== Arabidopsis thaliana MXC9.8 (At5g12120) [Q9FMQ0] ==

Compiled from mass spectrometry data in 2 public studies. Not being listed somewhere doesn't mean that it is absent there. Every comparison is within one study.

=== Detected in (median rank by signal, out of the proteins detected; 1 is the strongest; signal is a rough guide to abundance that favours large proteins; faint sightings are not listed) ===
- whole plant — #5400 of 10000 (1 study)

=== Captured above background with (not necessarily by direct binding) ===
- streptavidin pull-downs from roots of Arabidopsis thaliana seedlings fed biotin; CASP1-TurboID vs cytosolic TurboID: 19× (n=3)
- streptavidin pull-downs from roots of Arabidopsis thaliana seedlings fed biotin; CASP1-TurboID vs plasma membrane TurboID (SYP122): quantified only in CASP1-TurboID (n=3)